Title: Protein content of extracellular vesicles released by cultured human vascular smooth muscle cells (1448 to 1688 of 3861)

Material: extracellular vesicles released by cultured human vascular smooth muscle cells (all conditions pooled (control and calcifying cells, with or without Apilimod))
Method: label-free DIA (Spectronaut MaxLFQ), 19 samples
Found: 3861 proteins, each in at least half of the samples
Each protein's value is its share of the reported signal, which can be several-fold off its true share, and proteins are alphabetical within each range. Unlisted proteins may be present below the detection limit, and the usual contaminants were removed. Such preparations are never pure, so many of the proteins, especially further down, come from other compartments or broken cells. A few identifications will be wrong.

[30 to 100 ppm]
gene,description,usual location
ABHD12,Lysophosphatidylserine lipase ABHD12,endoplasmic reticulum
ABRAXAS2,BRISC complex subunit Abraxas 2,cytoplasm and nucleus
ACSL1,Long-chain-fatty-acid--CoA ligase 1,mitochondrion and peroxisome
ADA,Adenosine deaminase,cell membrane and cell junction
ADGRL2,Adhesion G protein-coupled receptor L2,postsynaptic cell membrane
ADPGK,ADP-dependent glucokinase,secreted
ADRM1,Proteasomal ubiquitin receptor ADRM1,cytoplasm and nucleus
AGTRAP,Type-1 angiotensin II receptor-associated protein,endoplasmic reticulum and Golgi
AIFM1,"Apoptosis-inducing factor 1, mitochondrial",mitochondrion and cytoplasm
AK2,"Adenylate kinase 2, mitochondrial",mitochondrion
AMPD2,AMP deaminase 2,
ANKH,Mineralization regulator ANKH,cell membrane
ANTXR1,Anthrax toxin receptor 1,cell membrane and cell projection
AP2A2,AP-2 complex subunit alpha-2,cell membrane and membrane
APH1A,Gamma-secretase subunit APH-1A,endoplasmic reticulum and Golgi
ARF6,ADP-ribosylation factor 6,cytoplasm and cytosol
ARFGAP1,ADP-ribosylation factor GTPase-activating protein 1,cytoplasm and Golgi
ARGLU1,Arginine and glutamate-rich protein 1,nucleus and chromosome
ARHGEF1,Rho guanine nucleotide exchange factor 1,cytoplasm and membrane
ARL2,ADP-ribosylation factor-like protein 2,mitochondrion and cytoplasm
ASAH1,Acid ceramidase,lysosome and secreted
ATG3,Ubiquitin-like-conjugating enzyme ATG3,cytoplasm
ATP13A3,Polyamine-transporting ATPase 13A3,recycling endosome membrane and early endosome membrane
ATP2C1,Calcium-transporting ATPase type 2C member 1,Golgi
ATP5MK,"ATP synthase F(0) complex subunit k, mitochondrial",mitochondrion
ATP6V1E1,V-type proton ATPase subunit E 1,apical cell membrane and cytoplasmic vesicle
AXL,Tyrosine-protein kinase receptor UFO,cell membrane
BCAT1,"Branched-chain-amino-acid aminotransferase, cytosolic",cytoplasm
BROX,BRO1 domain-containing protein BROX,nucleus
C1QBP,"Complement component 1 Q subcomponent-binding protein, mitochondrial",mitochondrion and nucleus
CA12,Carbonic anhydrase 12,membrane and cell membrane
CASK,Peripheral plasma membrane protein CASK,nucleus and cytoplasm
CCN1,CCN family member 1,secreted
CD99L2,CD99 antigen-like protein 2,cell membrane and cell junction
CDIPT,CDP-diacylglycerol--inositol 3-phosphatidyltransferase,endoplasmic reticulum and cell membrane
CHMP2B,Charged multivesicular body protein 2b,cytoplasm and cytosol
CHORDC1,Cysteine and histidine-rich domain-containing protein 1,
CKAP5,Cytoskeleton-associated protein 5,cytoplasm and cytoskeleton
CMBL,Carboxymethylenebutenolidase homolog,cytoplasm and cytosol
CNNM3,Metal transporter CNNM3,cell membrane
COL5A2,Collagen alpha-2(V) chain,secreted and extracellular space
COPS2,COP9 signalosome complex subunit 2,cytoplasm and nucleus
COPS8,COP9 signalosome complex subunit 8,cytoplasm and nucleus
CSNK1G3,Casein kinase I isoform gamma-3,cytoplasm
CTPS2,CTP synthase 2,
DDR1,Epithelial discoidin domain-containing receptor 1,cell membrane and secreted
DDX24,ATP-dependent RNA helicase DDX24,cytoplasm and nucleus
DDX6,Probable ATP-dependent RNA helicase DDX6,cytoplasm and p-body
DHRS7,Dehydrogenase/reductase SDR family member 7,endoplasmic reticulum
DNAJB1,DnaJ homolog subfamily B member 1,cytoplasm and nucleus
DNAJC5,DnaJ homolog subfamily C member 5,cytoplasm and cytosol
EIF2B4,Translation initiation factor eIF2B subunit delta,cytoplasm and cytosol
EIF3J,Eukaryotic translation initiation factor 3 subunit J,cytoplasm
EIF3M,Eukaryotic translation initiation factor 3 subunit M,cytoplasm
EIF4G1,Eukaryotic translation initiation factor 4 gamma 1,cytoplasm and nucleus
ELOC,Elongin-C,nucleus
EMC2,ER membrane protein complex subunit 2,endoplasmic reticulum
EML4,Echinoderm microtubule-associated protein-like 4,cytoplasm and cytoskeleton
ERLIN2,Erlin-2,endoplasmic reticulum
EXOC2,Exocyst complex component 2,midbody and midbody ring
F2R,Proteinase-activated receptor 1,cell membrane
FAM120A,Constitutive coactivator of PPAR-gamma-like protein 1,cytoplasm and cell membrane
FAM98B,Protein FAM98B,nucleus and cytoplasm
FARSA,Phenylalanine--tRNA ligase alpha subunit,cytoplasm
FDFT1,Squalene synthase,endoplasmic reticulum
FLOT2,Flotillin-2,cell membrane and membrane
FUBP1,Far upstream element-binding protein 1,nucleus
FUNDC2,FUN14 domain-containing protein 2,mitochondrion and nucleus
FUS,RNA-binding protein FUS,nucleus
G3BP2,Ras GTPase-activating protein-binding protein 2,cytoplasm and stress granule
GNG10,Guanine nucleotide-binding protein G(I)/G(S)/G(O) subunit gamma-10,cell membrane
GNL1,Guanine nucleotide-binding protein-like 1,
GPRC5A,Retinoic acid-induced protein 3,cell membrane and cytoplasmic vesicle membrane
GSK3B,Glycogen synthase kinase-3 beta,cytoplasm and nucleus
GYS1,"Glycogen [starch] synthase, muscle",
HEXA,Beta-hexosaminidase subunit alpha,lysosome
HLA-F,"HLA class I histocompatibility antigen, alpha chain F",cell membrane and early endosome membrane
HMGA2,High mobility group protein HMGI-C,nucleus
HNRNPA0,Heterogeneous nuclear ribonucleoprotein A0,nucleus
HNRNPUL1,Heterogeneous nuclear ribonucleoprotein U-like protein 1,nucleus
HSDL2,Hydroxysteroid dehydrogenase-like protein 2,peroxisome and mitochondrion
HTATIP2,Protein HTATIP2,cytoplasm
IFNGR1,Interferon gamma receptor 1,cell membrane
IL10RB,Interleukin-10 receptor subunit beta,membrane
IPO9,Importin-9,cytoplasm and nucleus
ITGA4,Integrin alpha-4,membrane
ITGB3,Integrin beta-3,cell membrane and cell projection
KIFBP,KIF-binding protein,cytoplasm and cytoskeleton
KTN1,Kinectin,endoplasmic reticulum
LAMTOR2,Ragulator complex protein LAMTOR2,late endosome membrane and lysosome
LAMTOR4,Ragulator complex protein LAMTOR4,lysosome
LANCL2,LanC-like protein 2,nucleus and cytoplasm
LDLR,Low-density lipoprotein receptor,cell membrane and membrane
LMCD1,LIM and cysteine-rich domains protein 1,cytoplasm and nucleus
LMNB1,Lamin-B1,nucleus
LNPK,Endoplasmic reticulum junction formation protein lunapark,endoplasmic reticulum
LRRC17,Leucine-rich repeat-containing protein 17,secreted and extracellular space
LRRC47,Leucine-rich repeat-containing protein 47,
LSM2,U6 snRNA-associated Sm-like protein LSm2,nucleus
MAGT1,Dolichyl-diphosphooligosaccharide--protein glycosyltransferase subunit MAGT1,cell membrane and endoplasmic reticulum
MAPRE2,Microtubule-associated protein RP/EB family member 2,cytoplasm and cytoskeleton
MAT2A,S-adenosylmethionine synthase isoform type-2,
MATR3,Matrin-3,nucleus
MCM2,DNA replication licensing factor MCM2,nucleus and chromosome
MCM7,DNA replication licensing factor MCM7,nucleus and chromosome
MCTS1,Malignant T-cell-amplified sequence 1,cytoplasm
ME1,NADP-dependent malic enzyme,cytoplasm
MET,Hepatocyte growth factor receptor,membrane and secreted
MPI,Mannose-6-phosphate isomerase,cytoplasm
MRTO4,mRNA turnover protein 4 homolog,nucleus and nucleolus
MTA2,Metastasis-associated protein MTA2,nucleus
MXRA7,Matrix-remodeling-associated protein 7,membrane
MYO6,Unconventional myosin-VI,Golgi and nucleus
NAE1,NEDD8-activating enzyme E1 regulatory subunit,cell membrane
NAT10,RNA cytidine acetyltransferase,nucleus and nucleolus
NDRG3,Protein NDRG3,
NDUFB11,"NADH dehydrogenase [ubiquinone] 1 beta subcomplex subunit 11, mitochondrial",mitochondrion
NHLRC2,NHL repeat-containing protein 2,cytoplasm and cytosol
NIBAN1,Protein Niban 1,cytoplasm and membrane
NOP56,Nucleolar protein 56,nucleus and nucleolus
NSFL1C,NSFL1 cofactor p47,nucleus and Golgi
NT5C2,Cytosolic purine 5'-nucleotidase,cytoplasm and cytosol
NUCB1,Nucleobindin-1,Golgi and cytoplasm
OGDH,2-oxoglutarate dehydrogenase complex component E1,mitochondrion and nucleus
ORMDL1/ORMDL2,ORM1-like protein 1,endoplasmic reticulum
OSBPL8,Oxysterol-binding protein-related protein 8,endoplasmic reticulum and nucleus
OSTC,Oligosaccharyltransferase complex subunit OSTC,endoplasmic reticulum and membrane
OSTF1,Osteoclast-stimulating factor 1,cytoplasm
OTUB1,Ubiquitin thioesterase OTUB1,cytoplasm
P2RX4,P2X purinoceptor 4,cell membrane and lysosome
PAPPA,Pappalysin-1,secreted
PDCD10,Programmed cell death protein 10,cytoplasm and Golgi
PDHA1,"Pyruvate dehydrogenase E1 component subunit alpha, somatic form, mitochondrial",mitochondrion
PDHB,"Pyruvate dehydrogenase E1 component subunit beta, mitochondrial",mitochondrion
PEA15,Astrocytic phosphoprotein PEA-15,cytoplasm
PHF5A,PHD finger-like domain-containing protein 5A,nucleus
PICALM,Phosphatidylinositol-binding clathrin assembly protein,cell membrane and membrane
PIP4K2A,Phosphatidylinositol 5-phosphate 4-kinase type-2 alpha,cell membrane and nucleus
PLAA,Phospholipase A-2-activating protein,nucleus and cytoplasm
PLAT,Tissue-type plasminogen activator,secreted and extracellular space
PLOD3,Multifunctional procollagen lysine hydroxylase and glycosyltransferase LH3,rough endoplasmic reticulum and endoplasmic reticulum
PLTP,Phospholipid transfer protein,secreted and nucleus
PLXND1,Plexin-D1,cell membrane and cell projection
PML,Protein PML,nucleus and nucleoplasm
PMM2,Phosphomannomutase 2,cytoplasm
POTEF,POTE ankyrin domain family member F,cytoplasm and cell cortex
PPA2,"Inorganic pyrophosphatase 2, mitochondrial",mitochondrion
PPP1R18,Phostensin,cytoplasm and cytoskeleton
PREP,Prolyl endopeptidase,cytoplasm
PRKAA1,5'-AMP-activated protein kinase catalytic subunit alpha-1,cytoplasm and nucleus
PRKG1,cGMP-dependent protein kinase 1,cytoplasm
PRPSAP1,Phosphoribosyl pyrophosphate synthase-associated protein 1,
PRPSAP2,Phosphoribosyl pyrophosphate synthase-associated protein 2,
PSMG2,Proteasome assembly chaperone 2,nucleus
PTBP1,Polypyrimidine tract-binding protein 1,nucleus
PTGR1,Prostaglandin reductase 1,cytoplasm
PTPN1,Tyrosine-protein phosphatase non-receptor type 1,endoplasmic reticulum
PTPN11,Tyrosine-protein phosphatase non-receptor type 11,cytoplasm and nucleus
PTPRE,Receptor-type tyrosine-protein phosphatase epsilon,cell membrane and cytoplasm
PTPRM,Receptor-type tyrosine-protein phosphatase mu,cell membrane
PYGL,"Glycogen phosphorylase, liver form",cytoplasm and cytosol
QDPR,Dihydropteridine reductase,
RAB13,Ras-related protein Rab-13,cell membrane and cytoplasmic vesicle membrane
RAI14,Ankycorbin,cytoplasm and cytoskeleton
RBBP4,Histone-binding protein RBBP4,nucleus and chromosome
RCC2,Protein RCC2,nucleus and nucleolus
RELA,Transcription factor p65,nucleus and cytoplasm
RELL1,RELT-like protein 1,cell membrane
RER1,Protein RER1,Golgi
RNF213,E3 ubiquitin-protein ligase RNF213,cytoplasm and cytosol
RNF24,RING finger protein 24,Golgi
ROR2,Tyrosine-protein kinase transmembrane receptor ROR2,cell membrane
RPLP1,Large ribosomal subunit protein P1,
RPS6KA3,Ribosomal protein S6 kinase alpha-3,nucleus and cytoplasm
RRAGA,Ras-related GTP-binding protein A,cytoplasm and nucleus
RRM2,Ribonucleoside-diphosphate reductase subunit M2,cytoplasm and nucleus
RSL1D1,Ribosomal L1 domain-containing protein 1,nucleus and nucleolus
SACM1L,Phosphatidylinositol-3-phosphatase SAC1,endoplasmic reticulum and Golgi
SCFD1,Sec1 family domain-containing protein 1,cytoplasm and endoplasmic reticulum
SCYL1,N-terminal kinase-like protein,cytoplasm and cytoskeleton
SDF4,45 kDa calcium-binding protein,Golgi and cytoplasm
SEC23IP,SEC23-interacting protein,cytoplasmic vesicle and copii-coated vesicle membrane
SEC62,Translocation protein SEC62,endoplasmic reticulum
SERPINE2,Glia-derived nexin,secreted and extracellular space
SF3B1,Splicing factor 3B subunit 1,nucleus
SLC25A11,Mitochondrial 2-oxoglutarate/malate carrier protein,mitochondrion
SLC25A24,Mitochondrial adenyl nucleotide antiporter SLC25A24,mitochondrion
SLC26A6,Solute carrier family 26 member 6,cell membrane and apical cell membrane
SLC30A7,Zinc transporter 7,Golgi and cytoplasmic vesicle
SLC31A1,High affinity copper uptake protein 1,cell membrane and early endosome membrane
SLC39A14,Metal cation symporter ZIP14,cell membrane and apical cell membrane
SLC7A14,Solute carrier family 7 member 14,lysosome
SLC9A1,Sodium/hydrogen exchanger 1,cell membrane and basolateral cell membrane
SLCO3A1,Solute carrier organic anion transporter family member 3A1,basolateral cell membrane and apical cell membrane
SMC3,Structural maintenance of chromosomes protein 3,nucleus and chromosome
SNAP29,Synaptosomal-associated protein 29,cytoplasm and Golgi
SNRPA,U1 small nuclear ribonucleoprotein A,nucleus
SNRPGP15/SNRPG,Putative small nuclear ribonucleoprotein G-like protein 15,nucleus
SORD,Sorbitol dehydrogenase,mitochondrion and cell projection
SPRY4,Protein sprouty homolog 4,cytoplasm and cell projection
SRC,Proto-oncogene tyrosine-protein kinase Src,cell membrane and mitochondrion
SRRT,Serrate RNA effector molecule homolog,nucleus and nucleoplasm
STC1,Stanniocalcin-1,secreted
STUB1,E3 ubiquitin-protein ligase CHIP,cytoplasm and nucleus
SUCLG2,"Succinate--CoA ligase [GDP-forming] subunit beta, mitochondrial",mitochondrion
SUMF2,Inactive C-alpha-formylglycine-generating enzyme 2,endoplasmic reticulum
SWAP70,Switch-associated protein 70,cytoplasm and cell membrane
TAP2,Antigen peptide transporter 2,endoplasmic reticulum
TBCD,Tubulin-specific chaperone D,cell junction and tight junction
TFPI2,Tissue factor pathway inhibitor 2,secreted
TJP2,Tight junction protein 2,cell junction and adherens junction
TMED7,Transmembrane emp24 domain-containing protein 7,endoplasmic reticulum and Golgi
TMEM185B,Transmembrane protein 185B,membrane
TMEM33,Transmembrane protein 33,endoplasmic reticulum and melanosome
TMT1A,Thiol S-methyltransferase TMT1A,lipid droplet and endoplasmic reticulum
TNS3,Tensin-3,cell junction and focal adhesion
TOR1B,Torsin-1B,endoplasmic reticulum and nucleus
TP53I3,Quinone oxidoreductase PIG3,
TPP2,Tripeptidyl-peptidase 2,cytoplasm and nucleus
TPT1,Translationally-controlled tumor protein,cytoplasm
TSPAN5,Tetraspanin-5,cell membrane
TSPAN9,Tetraspanin-9,membrane
TUBGCP2,Gamma-tubulin complex component 2,cytoplasm and cytoskeleton
TXNDC17,Thioredoxin domain-containing protein 17,cytoplasm
UBQLN1,Ubiquilin-1,cytoplasm and nucleus
UBXN1,UBX domain-containing protein 1,cytoplasm
UFD1,Ubiquitin recognition factor in ER-associated degradation protein 1,nucleus and cytoplasm
UFM1,Ubiquitin-fold modifier 1,nucleus and cytoplasm
UGGT1,UDP-glucose:glycoprotein glucosyltransferase 1,endoplasmic reticulum
UQCRB,Cytochrome b-c1 complex subunit 7,mitochondrion
UQCRH,"Cytochrome b-c1 complex subunit 6, mitochondrial",mitochondrion
USP10,Ubiquitin carboxyl-terminal hydrolase 10,cytoplasm and nucleus
UTRN,Utrophin,postsynaptic cell membrane and cytoplasm
VAC14,Protein VAC14 homolog,endosome membrane and microsome membrane
VASP,Vasodilator-stimulated phosphoprotein,cytoplasm and cytoskeleton
VTA1,Vacuolar protein sorting-associated protein VTA1 homolog,cytoplasm and endosome membrane
WASF2,Actin-binding protein WASF2,cytoplasm and cytoskeleton
WASHC2A,WASH complex subunit 2A,early endosome membrane and cell membrane
WASHC3,WASH complex subunit 3,early endosome
WDR77,Methylosome protein WDR77,nucleus and cytoplasm
ZMPSTE24,CAAX prenyl protease 1 homolog,endoplasmic reticulum and nucleus